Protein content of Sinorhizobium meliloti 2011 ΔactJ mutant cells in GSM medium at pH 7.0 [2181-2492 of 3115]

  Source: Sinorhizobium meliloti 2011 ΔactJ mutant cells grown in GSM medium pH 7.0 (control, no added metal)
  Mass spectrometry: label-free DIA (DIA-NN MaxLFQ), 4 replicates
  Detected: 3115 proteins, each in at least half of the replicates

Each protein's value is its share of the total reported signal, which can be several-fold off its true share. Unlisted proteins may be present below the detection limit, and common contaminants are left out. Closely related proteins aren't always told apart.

  SMc02714 (Hypothetical transmembrane protein) [25 ppm]
  dppF2 (Dipeptide transport ATP-binding ABC transporter) [25 ppm]
  rhaS (ABC transporter, periplasmic rhamnose binding protein) [25 ppm]
  SMc04142 (SMP-30/Gluconolactonase/LRE-like region domain-containing protein) [25 ppm]
  SMc02985 (ABC transporter substrate-binding protein) [25 ppm]
  deoA (Thymidine phosphorylase) [25 ppm]
  recO (DNA repair protein RecO) [25 ppm]
  SMc00967 (Thioesterase domain-containing protein) [25 ppm]
  SM_b20489 (Probable carbohydrate kinase) [25 ppm]
  SM_b20121 (Type II toxin-antitoxin system ParD family antitoxin) [25 ppm]
  SMc02090 (DUF1009 domain-containing protein) [25 ppm]
  fixO3 (FixO3 cytochrome-c oxidase subunit) [25 ppm]
  bla (beta-lactamase) [25 ppm]
  SM_b21516 (YkuD domain-containing protein) [25 ppm]
  SMc04135 (Amino acid or peptide ABC transporter, periplasmic solute-binding component) [25 ppm]
  SM_b20511 (Oxidoreductase protein) [25 ppm]
  SM_b20389 (Diguanylate cyclase) [25 ppm]
  SMc03796 (RidA family protein) [25 ppm]
  SMc00938 (Uncharacterized protein) [25 ppm]
  SMc00971 (Probable pirin-related protein) [25 ppm]
  R01807 (UPF0283 membrane protein R01807) [25 ppm]
  thuF (ThuF, ABC transporter, permease) [24 ppm]
  SM_b21127 (Antitoxin Xre/MbcA/ParS-like toxin-binding domain-containing protein) [24 ppm]
  SMc02375 (Type-4 uracil-DNA glycosylase) [24 ppm]
  SM_b20750 (Gluconate 5-dehydrogenase) [24 ppm]
  SM_b21707 (ABC transporter, ATP-binding protein) [24 ppm]
  SM_b21135 (ABC transporter, periplasmic solute-binding protein) [24 ppm]
  SMc02870 (Probable oxidoreductase) [24 ppm]
  SM_b21123 (Hypothetical membrane-anchored protein, similar to putative translation initiation inhibitor) [24 ppm]
  SMc04338 (Hypothetical transmembrane protein) [24 ppm]
  SMa0607 (DUF1254 domain-containing protein) [24 ppm]
  SM_b20271 (OsmC family protein) [24 ppm]
  SMc01622 (Oxidoreductase) [24 ppm]
  ade1 (Adenine deaminase 1) [24 ppm]
  gldA (Probable glycerol dehydrogenase) [24 ppm]
  R00374 (dITP/XTP pyrophosphatase) [24 ppm]
  pecS (Transcriptional regulator, MarR family) [24 ppm]
  glnT (Glutamine synthetase) [24 ppm]
  SM_b20720 (Sugar uptake ABC transporter periplasmic solute-binding protein) [24 ppm]
  SM_b20384 (Membrane dipeptidase) [24 ppm]
  SMc00804 (Helix-turn-helix domain-containing protein) [24 ppm]
  SM_b21092 (Acetyltransferase protein) [24 ppm]
  SM_b21533 (Transcriptional regulator) [24 ppm]
  SMa1893 (Transcriptional regulator, LysR family) [24 ppm]
  SMc04143 (Transcription regulator) [24 ppm]
  RA0092 (ADP-polyphosphate phosphotransferase 2) [24 ppm]
  selA (L-seryl-tRNA(Sec) selenium transferase) [24 ppm]
  SMc03782 (Hypothetical signal peptide protein) [23 ppm]
  SM_b21255 (Adenylate cyclase) [23 ppm]
  gph2 (Phosphoglycolate phosphatase) [23 ppm]
  SMc01930 (VOC domain-containing protein) [23 ppm]
  SM_b21218 (SIS domain-containing protein) [23 ppm]
  selD (Selenide, water dikinase) [23 ppm]
  SMa0708 (Enolase) [23 ppm]
  SMa0545 (PIN domain-containing protein) [23 ppm]
  asnO (asparagine synthase (glutamine-hydrolyzing)) [23 ppm]
  SM_b20541 (Transposase) [23 ppm]
  SMa1741 (ABC transporter, ATP-binding protein) [23 ppm]
  SMa0717 (IclR family transcriptional regulator) [23 ppm]
  SMc02818 (Serine aminopeptidase S33 domain-containing protein) [23 ppm]
  SM_b20723 (Iron ABC transporter periplasmic solute-binding protein) [23 ppm]
  SM_b21605 (Sugar uptake ABC transporter ATP-binding protein) [23 ppm]
  prbB (PrbB ABC transporter permease, mediates the uptake of proline betaine at both high and low osmolarities) [23 ppm]
  SMa1367 (Short chain alcohol dehydrogenase-related dehydrogenase) [23 ppm]
  SMa2325 (Response regulator) [23 ppm]
  SMc02339 (Oxidoreductase) [23 ppm]
  R00164 (Transposase for insertion sequence element ISRM3) [23 ppm]
  SM_b20967 (Transcriptional regulator, lacI family protein) [23 ppm]
  SMc01571 (Oxidoreductase) [23 ppm]
  cyaG1 (Adenylate/guanylate cyclase) [23 ppm]
  SMc01406 (Transcription regulator GntR family) [23 ppm]
  SM_b20359 (DUF4407 domain-containing protein) [22 ppm]
  cyaF2 (Probable adenylate/guanylate cyclase) [22 ppm]
  R01728 (UPF0758 protein R01728) [22 ppm]
  SM_b20451 (ATP-binding protein) [22 ppm]
  uppS (Isoprenyl transferase) [22 ppm]
  SMc01561 (Transglycosylase SLT domain-containing protein) [22 ppm]
  fadL (Long-chain fatty acid transport protein) [22 ppm]
  SMc00879 (Transcriptional regulator) [22 ppm]
  SMc01522 (HTH tetR-type domain-containing protein) [22 ppm]
  SMc00550 (Probable ABC transporter ATP-binding transmembrane protein) [22 ppm]
  SMa0403 (Aminoglycoside phosphotransferase domain-containing protein) [22 ppm]
  SMa0349 (Pyrroline-5-carboxylate reductase catalytic N-terminal domain-containing protein) [22 ppm]
  SMc01404 (Aspartate racemase) [22 ppm]
  rpoN (RNA polymerase sigma-54 factor) [22 ppm]
  SMa1086 (CBS domain-containing protein) [22 ppm]
  fixL (Sensor protein FixL) [22 ppm]
  SMc02685 (Hypothetical transmembrane protein) [22 ppm]
  SM_b20825 (Acetyltransferase, cysElacA/lpxA/nodL family protein) [22 ppm]
  eda1 (2-dehydro-3-deoxy-phosphogluconate aldolase) [22 ppm, seen in 3 of 4]
  SMa1126 (Zinc metalloprotease) [22 ppm]
  SMc04334 (Formyltransferase) [22 ppm]
  SMc02523 (Transcription regulator LysR family) [22 ppm]
  moaB (Molybdenum cofactor biosynthesis protein B) [22 ppm]
  cdd (Cytidine deaminase) [22 ppm]
  hutH2 (Histidine ammonia-lyase) [22 ppm]
  glpD (Glycerol-3-phosphate dehydrogenase) [22 ppm]
  SMa1327 (AB hydrolase-1 domain-containing protein) [22 ppm]
  SMa1956 (HTH lysR-type domain-containing protein) [22 ppm]
  bcoG (3-dehydrocarnitine:acetyl-CoA trimethylamine transferase) [22 ppm]
  SMc04277 ((3R)-hydroxymyristoyl-[acyl carrier] dehydratase transmembrane protein) [21 ppm]
  yciB (Inner membrane-spanning protein YciB) [21 ppm]
  SMc04340 (Methylenetetrahydrofolate reductase) [21 ppm]
  pleD (Response regulator containing a CheY-like receiver domain and a GGDEF domain) [21 ppm]
  SMa2233 (DUF3102 domain-containing protein) [21 ppm]
  SMc04290 (Probable amidase) [21 ppm]
  SMc02428 (Oxidoreductase) [21 ppm, seen in 3 of 4]
  SMc02357 (High-affinity branched-chain amino acid transport ATP-binding ABC transporter) [21 ppm]
  gst6 (Glutathione S-transferase) [21 ppm]
  SMc03824 (Transcription regulator, MarR family) [21 ppm]
  SM_b20319 (TIGR03862 family flavoprotein) [21 ppm]
  msrB1 (Peptide methionine sulfoxide reductase MsrB 1) [21 ppm]
  SMa1009 (Heavy metal binding protein) [21 ppm]
  SMc03773 (Acetyltransferase) [21 ppm]
  kpsT (Capsular-polysaccharide-transporting ATPase) [21 ppm]
  kefB2 (Probable glutathione-regulated potassium-efflux system protein) [21 ppm]
  SMc02374 (Uncharacterized protein) [21 ppm]
  SM_b20323 (Transcriptional regulator protein) [21 ppm]
  SM_b21250 (Glycosyltransferase protein) [21 ppm]
  mttB2 (Methyltransferase) [21 ppm]
  SM_b21151 (ABC transporter, periplasmic solute-binding protein) [21 ppm]
  SMc00896 (Inositol monophosphatase family protein) [21 ppm]
  SMc04269 (HicB-like antitoxin of toxin-antitoxin system domain-containing protein) [21 ppm]
  cyaF7 (Adenylate cyclase protein) [21 ppm]
  SMc03876 (Heat shock protein 15 (HSP15)) [21 ppm]
  sodC (Superoxide dismutase) [21 ppm]
  SM_b21464 (Transcriptional regulator, gntR family protein) [21 ppm]
  SMc01176 (SpoVT-AbrB domain-containing protein) [21 ppm]
  phnA (Probable alkylphosphonate uptake protein) [21 ppm]
  SMa0113 (Blue-light-activated histidine kinase) [21 ppm]
  SMc03974 (5-formyltetrahydrofolate cyclo-ligase) [21 ppm]
  RB1464 (Putative 4-hydroxythreonine-4-phosphate dehydrogenase 2) [21 ppm]
  cyoA (Ubiquinol oxidase polypeptide II) [21 ppm]
  SMa2383 (Dehydrogenase, Zn-dependent) [20 ppm]
  sda (L-serine dehydratase) [20 ppm]
  SMc01716 (histidine kinase) [20 ppm]
  ccmA (Cytochrome c biogenesis ATP-binding export protein CcmA) [20 ppm]
  cfa1 (Cyclopropane-fatty-acyl-phospholipid synthase) [20 ppm]
  SMc02548 (CENP-V/GFA domain-containing protein) [20 ppm]
  SMc02306 (DUF2948 family protein) [20 ppm]
  SMc00146 (Transcription regulator) [20 ppm]
  SMc04043 (N-formylglutamate amidohydrolase) [20 ppm]
  SMa0323 (DUF1330 domain-containing protein) [20 ppm]
  SMc02699 (Small metal-binding protein) [20 ppm]
  SMa1355 (DUF1206 domain-containing protein) [20 ppm]
  SMc01092 (Transcriptional regulator) [20 ppm]
  SMa2151 (DNA-binding protein) [20 ppm]
  phaD (Probable K(+)/H(+) antiporter subunit D) [20 ppm]
  rlmN (Dual-specificity RNA methyltransferase RlmN) [20 ppm]
  SM_b20602 (ABC transporter, ATP-binding protein) [20 ppm]
  SMa1176 (N-acetyltransferase domain-containing protein) [20 ppm]
  SMc03987 (MFS-type transporter) [20 ppm]
  SMa0572 (Type II toxin-antitoxin system RelE/ParE family toxin) [20 ppm]
  SMc00878 (Transcriptional regulator) [20 ppm]
  SMc01230 (Transglycosylase transmembrane protein) [20 ppm, seen in 2 of 4]
  SMc02984 (Transcription regulator) [20 ppm]
  SMc04221 (GNAT family N-acetyltransferase) [20 ppm]
  SMa1990 (Type II toxin-antitoxin system HicB family antitoxin) [20 ppm]
  SMa0489 (ABC transporter, ATP-binding protein) [20 ppm]
  cysQ (3'(2'),5'-bisphosphate nucleotidase CysQ) [19 ppm]
  map2 (Methionine aminopeptidase) [19 ppm]
  SMa0121 (Uncharacterized protein) [19 ppm]
  gabD3 (GabD3 succinate-semialdehyde dehdyrogenase) [19 ppm]
  glpR (Glycerol-3-phosphate regulon repressor) [19 ppm]
  SMc00473 (Carbohydrate kinase) [19 ppm]
  msrA2 (Peptide methionine sulfoxide reductase MsrA 2) [19 ppm]
  SMc02468 (ThuA-like domain-containing protein) [19 ppm, seen in 3 of 4]
  rsmA (Ribosomal RNA small subunit methyltransferase A) [19 ppm]
  SMc00707 (DUF985 domain-containing protein) [19 ppm]
  rkpG (Acyltransferase) [19 ppm]
  SM_b21148 (Probable oxidoreductase) [19 ppm, seen in 3 of 4]
  SMa2020 (Transcriptional regulator) [19 ppm]
  SM_b20107 (Dihydrodipicolinate synthase family protein) [19 ppm]
  sinI (Acyl-homoserine-lactone synthase) [19 ppm]
  hsdS (Specificity protein S) [19 ppm]
  SM_b20405 (Transcriptional regulator protein) [19 ppm]
  SMc03784 (Hypothetical transmembrane protein) [19 ppm]
  actP2 (Copper-transporting ATPase 2) [19 ppm]
  nthB (Nitrile hydratase subunit beta) [19 ppm]
  SM_b21022 (Probable sugar kinase, probably EGGY family protein) [19 ppm]
  SMc00022 (DUF721 domain-containing protein) [19 ppm]
  SMc00520 (TfoX N-terminal domain-containing protein) [19 ppm]
  SMc04163 (Transcription regulator lysR family) [19 ppm]
  SMc01422 (Nitrile hydratase beta subunit domain-containing protein) [19 ppm]
  acyP (Acylphosphatase) [19 ppm]
  SM_b21262 (Mureinpeptideoligopeptide ABC transporter permease protein) [19 ppm]
  SM_b21439 (RidA family protein) [19 ppm]
  SMc03959 (DNA ligase (ATP)) [19 ppm]
  ydiU (Protein nucleotidyltransferase YdiU) [18 ppm]
  rpoE4 (RNA polymerase sigma-E factor (Sigma-24) protein) [18 ppm]
  SMa0699 (Histidine kinase) [18 ppm]
  SMc00996 (Penicillin-binding protein) [18 ppm]
  SMc01019 (Phospholipase) [18 ppm]
  SMc02756 (histidine kinase) [18 ppm]
  SMc02070 (Segregation/condensation protein A) [18 ppm]
  SM_b20560 (HMA domain-containing protein) [18 ppm]
  SMc00116 (Uncharacterized protein) [18 ppm]
  SMc02016 (Ferredoxin reductase) [18 ppm]
  SMa1814 (Major facilitator superfamily (MFS) profile domain-containing protein) [18 ppm]
  SMa2341 (Transcriptional regulator, LysR family) [18 ppm]
  fliN (Flagellar motor switch protein FliN) [18 ppm]
  SMa1769 (DUF551 domain-containing protein) [18 ppm]
  SM_b20283 (Probable spermidineputrescine ABC transporter permease protein) [18 ppm]
  nrtC (Nitrate transporter, ATP binding protein) [18 ppm]
  smf (DprA winged helix domain-containing protein) [18 ppm]
  SMc02380 (Zinc-type alcohol dehydrogenase-like protein) [18 ppm]
  SMc02646 (Glycerophosphoryl diester phosphodiesterase) [18 ppm]
  cheD (Probable chemoreceptor glutamine deamidase CheD) [18 ppm]
  SM_b21023 (ABM domain-containing protein) [18 ppm]
  SMc01805 (Hypothetical transmembrane protein) [18 ppm]
  SMc01974 (Transcription regulator GntR family) [18 ppm]
  SMa0518 (Ethyl tert-butyl ether degradation EthD) [18 ppm]
  SMc00823 (HTH cro/C1-type domain-containing protein) [18 ppm]
  iolB (Myo-inositol catabolism protein) [18 ppm]
  SMc02856 (peptidoglycan glycosyltransferase) [18 ppm]
  SM_b20348 (Semialdehyde dehydrogenase) [18 ppm, seen in 2 of 4]
  SM_b20715 (Transcriptional regulator, LysR family protein) [18 ppm]
  rkpZ1 (Probable lipopolysaccharide processing protein) [18 ppm]
  SMc01957 (Uncharacterized protein) [18 ppm]
  SMa0719 (Short chain alcohol dehydrogenase-related dehydrogenase) [18 ppm, seen in 3 of 4]
  mutM (Formamidopyrimidine-DNA glycosylase) [18 ppm]
  maiA (Maleylacetoacetate isomerase) [18 ppm]
  SMc03812 (Oxidoreductase) [18 ppm]
  stcD (Probable N-methylproline demethylase) [18 ppm]
  SMc01836 (DNA-binding protein) [18 ppm]
  ndiB (NdiB) [18 ppm]
  SMc01229 (N-acetyltransferase) [18 ppm]
  SMc01002 (CBS domain-containing protein) [18 ppm]
  SM_b21345 (ABC transporter, periplasmic solute-binding protein) [17 ppm]
  SM_b20303 (Uncharacterized protein) [17 ppm]
  SMc02854 (Hypothetical signal peptide protein) [17 ppm]
  SM_b20710 (3-hydroxyisobutyrate dehydrogenase) [17 ppm]
  SMc00667 (HutD family protein) [17 ppm]
  SM_b21200 (Two-component response regulator protein) [17 ppm]
  SMc02573 (Hypothetical transmembrane protein) [17 ppm]
  fliM (Flagellar motor switch protein FliM) [17 ppm]
  SMa1724 (Isochorismatase family protein) [17 ppm]
  SMc03774 (Acetyltransferase) [17 ppm]
  cobL (Probable precorrin-6Y C5,15-methyltransferase (Decarboxylating) protein) [17 ppm]
  hemH (Ferrochelatase) [17 ppm]
  SMc02784 (Smr domain-containing protein) [17 ppm]
  SMa2235 (Restriction endonuclease) [17 ppm]
  mcpW (Probable methyl accepting chemotaxis transmembrane protein) [17 ppm]
  SMc01420 (Transmembrane regulator (Anti-sigma factor)) [17 ppm]
  anmK (Anhydro-N-acetylmuramic acid kinase) [17 ppm]
  SMc02220 (Hypothetical transmembrane protein) [17 ppm, seen in 3 of 4]
  SMc04015 (Diguanylate cyclase) [17 ppm]
  pdxA2 (Putative D-threonate 4-phosphate dehydrogenase) [17 ppm]
  SM_b20344 (Transcriptional regulator protein) [17 ppm]
  SMc03094 (Aminoglycoside 3'-phosphotransferase) [17 ppm]
  SMc03763 (Cytosine-specific methyltransferase) [17 ppm]
  SMc02774 (D-fucose, pyruvic acid or L-fucose ABC transporter, periplasmic substrate-binding component) [17 ppm]
  nuoK1 (NADH-quinone oxidoreductase subunit K 1) [17 ppm, seen in 3 of 4]
  SM_b21456 (Uncharacterized protein) [17 ppm]
  SMc00477 (DUF1254 domain-containing protein) [17 ppm]
  SMc00109 (Probable transcriptional regulator) [17 ppm]
  SMc00617 (Uncharacterized protein) [17 ppm]
  SMc00278 (Transcription regulator AsnC family) [17 ppm]
  cheA (Chemotaxis protein CheA) [17 ppm]
  SMc01775 (Acetyltransferase) [17 ppm]
  lacZ1 (Beta-galactosidase) [17 ppm]
  rnhA (Ribonuclease H) [17 ppm]
  RB1450 (Uncharacterized HTH-type transcriptional regulator RB1450) [17 ppm, seen in 3 of 4]
  R00370 (Uncharacterized protein R00370) [17 ppm]
  SMc03973 (Metallophosphoesterase) [16 ppm]
  miaA (tRNA dimethylallyltransferase) [16 ppm]
  SM_b20607 (Activator of Hsp90 ATPase homologue 1-like C-terminal domain-containing protein) [16 ppm]
  SMc00148 (Pyridoxamine 5'-phosphate oxidase putative domain-containing protein) [16 ppm]
  hisG (ATP phosphoribosyltransferase) [16 ppm]
  SMa1688 (Two-component response regulator) [16 ppm, seen in 3 of 4]
  SM_b20346 (Efflux transmembrane protein) [16 ppm]
  bkdAb (Probable 2-oxoisovalerate dehydrogenase beta subunit) [16 ppm]
  betI (HTH-type transcriptional regulator BetI) [16 ppm]
  SMa2267 (VOC domain-containing protein) [16 ppm]
  SMa0347 (Transcriptional regulator, LysR family) [16 ppm, seen in 2 of 4]
  SMc00484 (AAA+ ATPase domain-containing protein) [16 ppm]
  SMc02783 (HTH-type transcriptional regulator) [16 ppm]
  SMc01545 (N-acetyltransferase domain-containing protein) [16 ppm]
  hmp (Flavohemoprotein) [16 ppm]
  R00132 (Adenine deaminase) [16 ppm]
  ligT (RNA 2',3'-cyclic phosphodiesterase) [16 ppm]
  macA (Membrane-fusion protein) [16 ppm]
  SMc01549 (Lectin) [16 ppm]
  SMc04398 (Enoyl-CoA hydratase) [16 ppm]
  SM_b20501 (Transcriptional regulator protein) [16 ppm]
  SMc00186 (ABC transporter ATP-binding transmembrane protein) [16 ppm]
  SMa1548 (Diguanylate cyclase/phosphodiesterase) [16 ppm]
  SMa1887 (Transcriptional regulator) [16 ppm]
  SMc04126 (ABC transporter, permease) [16 ppm]
  SMc02367 (histidine kinase) [16 ppm]
  SMa0157 (ABC transporter, periplasmic solute-binding protein) [16 ppm, seen in 3 of 4]
  helO (ATP-dependent helicase) [16 ppm]
  SMc00459 (Dipeptide epimerase) [16 ppm]
  SMc01367 (Nudix hydrolase domain-containing protein) [16 ppm]
  SMc04289 (Solute-binding protein) [16 ppm]
  uxuA (Mannonate dehydratase) [16 ppm]
  SMc00709 (Methyltransferase type 11 domain-containing protein) [16 ppm]
  SMc04363 (HTH rpiR-type domain-containing protein) [16 ppm]
  flgD (Basal-body rod modification protein FlgD) [16 ppm]
  SMc01426 (Methyltransferase type 11 domain-containing protein) [16 ppm]
  rkpJ (Capsule polysaccharide export protein) [16 ppm]
  SMc02831 (Taurine, valine, isoleucine and leucine ABC transporter, permease component) [15 ppm]
  SMc00997 (Conserved hypothetical transmembrane protein) [15 ppm]
  SM_b20426 (Aspartate transaminase) [15 ppm, seen in 3 of 4]
  SMc04055 (Transcription regulator LysR family) [15 ppm]
  adhA (Alcohol dehydrogenase) [15 ppm]
  SMa1169 (Uncharacterized protein) [15 ppm]
  SMc03251 (DUF1611 domain-containing protein) [15 ppm]
  SMc04181 (Hypothetical transmembrane protein) [15 ppm]
  SMa1757 (Short chain alcohol dehydrogenase-related dehydrogenase) [15 ppm]
  SM_b20265 (Amino acid ABC transporter permease protein) [15 ppm]
  ispE (4-diphosphocytidyl-2-C-methyl-D-erythritol kinase) [15 ppm]